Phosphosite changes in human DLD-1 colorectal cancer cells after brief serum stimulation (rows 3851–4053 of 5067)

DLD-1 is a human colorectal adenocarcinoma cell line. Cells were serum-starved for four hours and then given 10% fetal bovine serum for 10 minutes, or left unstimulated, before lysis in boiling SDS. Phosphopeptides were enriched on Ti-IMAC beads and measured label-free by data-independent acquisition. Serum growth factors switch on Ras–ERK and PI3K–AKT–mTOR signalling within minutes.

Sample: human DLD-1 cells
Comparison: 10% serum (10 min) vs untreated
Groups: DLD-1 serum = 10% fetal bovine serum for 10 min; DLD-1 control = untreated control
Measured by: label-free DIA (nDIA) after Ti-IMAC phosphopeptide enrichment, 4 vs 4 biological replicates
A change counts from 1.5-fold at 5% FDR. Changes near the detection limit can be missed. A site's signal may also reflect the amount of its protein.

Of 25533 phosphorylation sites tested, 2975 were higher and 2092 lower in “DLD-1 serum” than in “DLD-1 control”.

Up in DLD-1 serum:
gene,residue,protein id,description,factor
AHNAK,T5794,Q09666,Neuroblast differentiation-associated protein AHNAK,2.4-fold
LIMD1,S272 and/or S277,Q9UGP4,LIM domain-containing protein 1,2.4-fold
AHNAK,S1068,Q09666,Neuroblast differentiation-associated protein AHNAK,2.4-fold
NEDD4L,S475,Q96PU5,E3 ubiquitin-protein ligase NEDD4-like,2.4-fold
EIF2AK3,S715,Q9NZJ5,Eukaryotic translation initiation factor 2-alpha kinase 3,2.4-fold
GAB1,S683,Q13480,GRB2-associated-binding protein 1,2.4-fold
DIDO1,S1456,Q9BTC0,Death-inducer obliterator 1,2.4-fold
PPL,S887,O60437,Periplakin,2.4-fold
NECAP2,S181,Q9NVZ3,Adaptin ear-binding coat-associated protein 2,2.4-fold
SENP2,S344,Q9HC62,Sentrin-specific protease 2,2.4-fold
CCNT1,S340,O60563,Cyclin-T1,2.4-fold
NAB2,S159,Q15742,NGFI-A-binding protein 2,2.4-fold
ZFP36,S186,P26651,mRNA decay activator protein ZFP36,2.4-fold
AFDN,T1211,P55196,Afadin,2.4-fold
AHNAK,S4850,Q09666,Neuroblast differentiation-associated protein AHNAK,2.4-fold
HBS1L,S127,Q9Y450,HBS1-like protein,2.4-fold
SIRT1,S590,Q96EB6,NAD-dependent protein deacetylase sirtuin-1,2.4-fold
SHROOM1,S188,Q2M3G4,Protein Shroom1,2.4-fold
RAB33B,S98,Q9H082,Ras-related protein Rab-33B,2.4-fold
TNS3,S776,Q68CZ2,Tensin-3,2.4-fold
TMEM221,S260,A6NGB7,Transmembrane protein 221,2.4-fold
CTIF,S299,O43310,CBP80/20-dependent translation initiation factor,2.4-fold
AHNAK,S698,Q09666,Neuroblast differentiation-associated protein AHNAK,2.4-fold
SLC12A2,S953,P55011,Solute carrier family 12 member 2,2.4-fold
NIBAN2,S646,Q96TA1,Protein Niban 2,2.4-fold
FAM83H,S1003,Q6ZRV2,Protein FAM83H,2.4-fold
RIPK1,S416,Q13546,Receptor-interacting serine/threonine-protein kinase 1,2.4-fold
ADD3,T12,Q9UEY8,Gamma-adducin,2.4-fold
RAD18,S174,Q9NS91,E3 ubiquitin-protein ligase RAD18,2.4-fold
PHACTR2,S560,O75167,Phosphatase and actin regulator 2,2.4-fold
PRRC2B,Y2157,Q5JSZ5,Protein PRRC2B,2.4-fold
TJP1,S899,Q07157,Tight junction protein 1,2.4-fold
RIC1,S1017,Q4ADV7,Guanine nucleotide exchange factor subunit RIC1,2.4-fold
TBC1D9B,S442,Q66K14,TBC1 domain family member 9B,2.4-fold
CAMKK2,S511,Q96RR4,Calcium/calmodulin-dependent protein kinase kinase 2,2.4-fold
HPS5,S461,Q9UPZ3,BLOC-2 complex member HPS5,2.4-fold
MED14,S977,O60244,Mediator of RNA polymerase II transcription subunit 14,2.4-fold
SCRIB,S835,Q14160,Protein scribble homolog,2.4-fold
MAP3K1,S507,Q13233,Mitogen-activated protein kinase kinase kinase 1,2.4-fold
PHIP,S1315,Q8WWQ0,PH-interacting protein,2.4-fold
ELOA,S516,Q14241,Elongin-A,2.4-fold
CRYBG2,S491,Q8N1P7,Beta/gamma crystallin domain-containing protein 2,2.4-fold
LSR,S467,Q86X29,Lipolysis-stimulated lipoprotein receptor,2.4-fold
MTCL1,S1434,Q9Y4B5,Microtubule cross-linking factor 1,2.4-fold
FLNB,S2107,O75369,Filamin-B,2.4-fold
ARHGAP5,S765,Q13017,Rho GTPase-activating protein 5,2.4-fold
TSC2,S1155,P49815,Tuberin,2.4-fold
CENPF,S834,P49454,Centromere protein F,2.4-fold
TP53BP1,S360,Q12888,TP53-binding protein 1,2.4-fold
UBN2,T243,Q6ZU65,Ubinuclein-2,2.4-fold
TENT2,S62,Q6PIY7,Poly(A) RNA polymerase GLD2,2.4-fold
NELFE,S131,P18615,Negative elongation factor E,2.4-fold
ATG16L2,S234,Q8NAA4,Protein Atg16l2,2.4-fold
TBC1D10B,S111,Q4KMP7,TBC1 domain family member 10B,2.4-fold
DAG1,S888,Q14118,Dystroglycan 1,2.4-fold
RAB3IP,S163,Q96QF0,Rab-3A-interacting protein,2.4-fold
ZNF280C,S80,Q8ND82,Zinc finger protein 280C,2.4-fold
ATF2,S90,P15336,Cyclic AMP-dependent transcription factor ATF-2,2.4-fold
FLNA,S1946,P21333,Filamin-A,2.4-fold
NUP214,S1023,P35658,Nuclear pore complex protein Nup214,2.4-fold
PAPOLG,S23,Q9BWT3,Poly(A) polymerase gamma,2.3-fold
WIZ,S983,O95785,Protein Wiz,2.3-fold
MARK1,S423,Q9P0L2,Serine/threonine-protein kinase MARK1,2.3-fold
SEMA4B,S813,Q9NPR2,Semaphorin-4B,2.3-fold
NIBAN2,S696,Q96TA1,Protein Niban 2,2.3-fold
NIBAN2,S692,Q96TA1,Protein Niban 2,2.3-fold
AGTPBP1,S1168,Q9UPW5,Cytosolic carboxypeptidase 1,2.3-fold
ARHGAP32,S2015,A7KAX9,Rho GTPase-activating protein 32,2.3-fold
MPLKIP,S133,Q8TAP9,M-phase-specific PLK1-interacting protein,2.3-fold
WASHC2C,S423,Q9Y4E1,WASH complex subunit 2C,2.3-fold
SLC12A2,S242,P55011,Solute carrier family 12 member 2,2.3-fold
SUGP1,S411,Q8IWZ8,SURP and G-patch domain-containing protein 1,2.3-fold
SRRM2,S2272,Q9UQ35,Serine/arginine repetitive matrix protein 2,2.3-fold
CDCA5,S107,Q96FF9,Sororin,2.3-fold
NUP153,T388,P49790,Nuclear pore complex protein Nup153,2.3-fold
EPS8L2,S570,Q9H6S3,Epidermal growth factor receptor kinase substrate 8-like protein 2,2.3-fold
FCHSD2,S644,O94868,F-BAR and double SH3 domains protein 2,2.3-fold
NCAPD3,S1372,P42695,Condensin-2 complex subunit D3,2.3-fold
JUND,S259,P17535,Transcription factor JunD,2.3-fold
SHROOM3,S1100,Q8TF72,Protein Shroom3,2.3-fold
VPS26B,S302,Q4G0F5,Vacuolar protein sorting-associated protein 26B,2.3-fold
SCRIB,S703,Q14160,Protein scribble homolog,2.3-fold
TAOK2,S9,Q9UL54,Serine/threonine-protein kinase TAO2,2.3-fold
SKI,S394,P12755,Ski oncogene,2.3-fold
ZNF148,S412,Q9UQR1,Zinc finger protein 148,2.3-fold
CDC42BPA,S1629,Q5VT25,Serine/threonine-protein kinase MRCK alpha,2.3-fold
FHOD1,S498,Q9Y613,FH1/FH2 domain-containing protein 1,2.3-fold
MTOR,T1162,P42345,Serine/threonine-protein kinase mTOR,2.3-fold
CLSPN,S945,Q9HAW4,Claspin,2.3-fold
CRYBG2,S440,Q8N1P7,Beta/gamma crystallin domain-containing protein 2,2.3-fold
DLG5,S1146,Q8TDM6,Disks large homolog 5,2.3-fold
ARHGAP21,S924,Q5T5U3,Rho GTPase-activating protein 21,2.3-fold
CLASP2,S8,O75122,CLIP-associating protein 2,2.3-fold
PTPN3,S357,P26045,Tyrosine-protein phosphatase non-receptor type 3,2.3-fold
KMT2D,S4883,O14686,Histone-lysine N-methyltransferase 2D,2.3-fold
CRYBG2,T577,Q8N1P7,Beta/gamma crystallin domain-containing protein 2,2.3-fold
BAHD1,S44,Q8TBE0,Bromo adjacent homology domain-containing 1 protein,2.3-fold
MAP3K2,S331,Q9Y2U5,Mitogen-activated protein kinase kinase kinase 2,2.3-fold
SAMD4B,S607,Q5PRF9,Protein Smaug homolog 2,2.3-fold
ZNF574,S113,Q6ZN55,Zinc finger protein 574,2.3-fold
NUP35,S53,Q8NFH5,Nucleoporin NUP35,2.3-fold
SYTL2,S301,Q9HCH5,Synaptotagmin-like protein 2,2.3-fold

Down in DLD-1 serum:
gene,residue,protein id,description,factor
TCOF1,S503,Q13428,Treacle protein,1.6-fold
ASCC3,S2195,Q8N3C0,Activating signal cointegrator 1 complex subunit 3,1.6-fold
ACTL6A,S233,O96019,Actin-like protein 6A,1.6-fold
CREBBP,S1076,Q92793,CREB-binding protein,1.6-fold
SYTL2,S511,Q9HCH5,Synaptotagmin-like protein 2,1.6-fold
SCRIB,S1541,Q14160,Protein scribble homolog,1.6-fold
FKBP15,S307,Q5T1M5,FK506-binding protein 15,1.6-fold
C1orf198,S175,Q9H425,Uncharacterized protein C1orf198,1.6-fold
BCL9L,S926,Q86UU0,B-cell CLL/lymphoma 9-like protein,1.6-fold
ARID3A,S362,Q99856,AT-rich interactive domain-containing protein 3A,1.6-fold
CHMP5,S86,Q9NZZ3,Charged multivesicular body protein 5,1.6-fold
RBL1,S762,P28749,Retinoblastoma-like protein 1,1.6-fold
IRS1,S348,P35568,Insulin receptor substrate 1,1.6-fold
RANBP2,S1110,P49792,E3 SUMO-protein ligase RanBP2,1.6-fold
PTK2,S722,Q05397,Focal adhesion kinase 1,1.6-fold
LRBA,S1261,P50851,Lipopolysaccharide-responsive and beige-like anchor protein,1.6-fold
CSNK1D,S382,P48730,Casein kinase I isoform delta,1.6-fold
EIF4ENIF1,T455,Q9NRA8,Eukaryotic translation initiation factor 4E transporter,1.6-fold
NDRG3,T329,Q9UGV2,Protein NDRG3,1.6-fold
ENO3,S40,P13929,Beta-enolase,1.6-fold
CEP170,S1165,Q5SW79,Centrosomal protein of 170 kDa,1.6-fold
CROCC,T492,Q5TZA2,Rootletin,1.6-fold
CROCC,S494,Q5TZA2,Rootletin,1.6-fold
RANBP10,S365,Q6VN20,Ran-binding protein 10,1.6-fold
NHSL3,S858,Q9P206,NHS-like protein 3,1.6-fold
DTX2,S360,Q86UW9,Probable E3 ubiquitin-protein ligase DTX2,1.6-fold
RASAL2,S736,Q9UJF2,Ras GTPase-activating protein nGAP,1.6-fold
SEPTIN9,T142,Q9UHD8,Septin-9,1.6-fold
ABL2,S620,P42684,Tyrosine-protein kinase ABL2,1.6-fold
EPB41L5,S517,Q9HCM4,Band 4.1-like protein 5,1.6-fold
BAIAP2,S454,Q9UQB8,BAR/IMD domain-containing adapter protein 2,1.6-fold
CDC42EP4,S118,Q9H3Q1,Cdc42 effector protein 4,1.6-fold
NCL,S563,P19338,Nucleolin,1.6-fold
HIVEP1,S479,P15822,Zinc finger protein 40,1.6-fold
STRN4,S206,Q9NRL3,Striatin-4,1.6-fold
EIF4G1,S1092,Q04637,Eukaryotic translation initiation factor 4 gamma 1,1.6-fold
CTNND1,S171,O60716,Catenin delta-1,1.6-fold
APPL1,S401,Q9UKG1,DCC-interacting protein 13-alpha,1.6-fold
DNMT1,S1105,P26358,DNA (cytosine-5)-methyltransferase 1,1.6-fold
SHROOM2,S177,Q13796,Protein Shroom2,1.6-fold
LSR,S581,Q86X29,Lipolysis-stimulated lipoprotein receptor,1.6-fold
MKI67,S827,P46013,Proliferation marker protein Ki-67,1.6-fold
C2CD2,S441,Q9Y426,C2 domain-containing protein 2,1.6-fold
KRT18,S34,P05783,"Keratin, type I cytoskeletal 18",1.6-fold
RAPGEF2,S585,Q9Y4G8,Rap guanine nucleotide exchange factor 2,1.6-fold
EEF2K,S74,O00418,Eukaryotic elongation factor 2 kinase,1.6-fold
LIMCH1,S670,Q9UPQ0,LIM and calponin homology domains-containing protein 1,1.6-fold
MROH6,S700,A6NGR9,Maestro heat-like repeat-containing protein family member 6,1.6-fold
MIA2,S1167,Q96PC5,Melanoma inhibitory activity protein 2,1.6-fold
SUCO,S1226,Q9UBS9,SUN domain-containing ossification factor,1.6-fold
EPN3,T495,Q9H201,Epsin-3,1.6-fold
AHNAK,S5293,Q09666,Neuroblast differentiation-associated protein AHNAK,1.6-fold
PUM1,S229,Q14671,Pumilio homolog 1,1.6-fold
AMPD2,S22,Q01433,AMP deaminase 2,1.6-fold
AHNAK2,S593,Q8IVF2,Protein AHNAK2,1.6-fold
CD2AP,S458,Q9Y5K6,CD2-associated protein,1.6-fold
MPRIP,S269,Q6WCQ1,Myosin phosphatase Rho-interacting protein,1.6-fold
CIZ1,S838,Q9ULV3,Cip1-interacting zinc finger protein,1.6-fold
SPTBN1,T2320,Q01082,"Spectrin beta chain, non-erythrocytic 1",1.6-fold
PABIR2,S227,Q7Z309,PABIR family member 2,1.6-fold
TRIM28,S824,Q13263,Transcription intermediary factor 1-beta,1.6-fold
NEDD4L,S487,Q96PU5,E3 ubiquitin-protein ligase NEDD4-like,1.6-fold
NDC1,S474,Q9BTX1,Nucleoporin NDC1,1.6-fold
MISP,S394,Q8IVT2,Mitotic interactor and substrate of PLK1,1.6-fold
TNKS1BP1,S1158,Q9C0C2,182 kDa tankyrase-1-binding protein,1.6-fold
AMPD2,S114,Q01433,AMP deaminase 2,1.6-fold
AKAP17A,S537,Q02040,A-kinase anchor protein 17A,1.6-fold
ANKS1A,S677,Q92625,Ankyrin repeat and SAM domain-containing protein 1A,1.6-fold
NEDD4L,S479,Q96PU5,E3 ubiquitin-protein ligase NEDD4-like,1.6-fold
EIF4ENIF1,S115,Q9NRA8,Eukaryotic translation initiation factor 4E transporter,1.6-fold
PRRC2A,S380,P48634,Protein PRRC2A,1.6-fold
PRRC2B,S1843,Q5JSZ5,Protein PRRC2B,1.6-fold
SHROOM2,S1098,Q13796,Protein Shroom2,1.6-fold
MAST3,S774,O60307,Microtubule-associated serine/threonine-protein kinase 3,1.6-fold
DCP1A,S525,Q9NPI6,mRNA-decapping enzyme 1A,1.6-fold
DDX21,S89,Q9NR30,Nucleolar RNA helicase 2,1.6-fold
DNPH1,S28,O43598,5-hydroxymethyl-dUMP N-hydrolase,1.6-fold
AMPD2,S46,Q01433,AMP deaminase 2,1.6-fold
COBLL1,S438 and/or S441,Q53SF7,Cordon-bleu protein-like 1,1.6-fold
TFPT,S249,P0C1Z6,TCF3 fusion partner,1.6-fold
UBE2V1,S146,Q13404,Ubiquitin-conjugating enzyme E2 variant 1,1.6-fold
AFDN,S1501,P55196,Afadin,1.6-fold
STIM1,S575,Q13586,Stromal interaction molecule 1,1.6-fold
NCOR2,T1455,Q9Y618,Nuclear receptor corepressor 2,1.6-fold
CERT1,S135,Q9Y5P4,Ceramide transfer protein,1.6-fold
ZFPM1,S901,Q8IX07,Zinc finger protein ZFPM1,1.6-fold
CCNT2,S601,O60583,Cyclin-T2,1.6-fold
TMEM237,S49,Q96Q45,Transmembrane protein 237,1.5-fold
SH3BP4,S296,Q9P0V3,SH3 domain-binding protein 4,1.5-fold
ARHGAP29,S171,Q52LW3,Rho GTPase-activating protein 29,1.5-fold
IRS2,T520,Q9Y4H2,Insulin receptor substrate 2,1.5-fold
TACC2,S712,O95359,Transforming acidic coiled-coil-containing protein 2,1.5-fold
RHBDF2,S90,Q6PJF5,Inactive rhomboid protein 2,1.5-fold
TSC22D4,T211,Q9Y3Q8,TSC22 domain family protein 4,1.5-fold
SUN2,S38,Q9UH99,SUN domain-containing protein 2,1.5-fold
RBMX,S124,P38159,"RNA-binding motif protein, X chromosome",1.5-fold
ATAD2,S342,Q6PL18,ATPase family AAA domain-containing protein 2,1.5-fold
NRBF2,S120,Q96F24,Nuclear receptor-binding factor 2,1.5-fold
PRIMPOL,S499,Q96LW4,DNA-directed primase/polymerase protein,1.5-fold
CYBRD1,T285,Q53TN4,Plasma membrane ascorbate-dependent reductase CYBRD1,1.5-fold
SHROOM2,S847,Q13796,Protein Shroom2,1.5-fold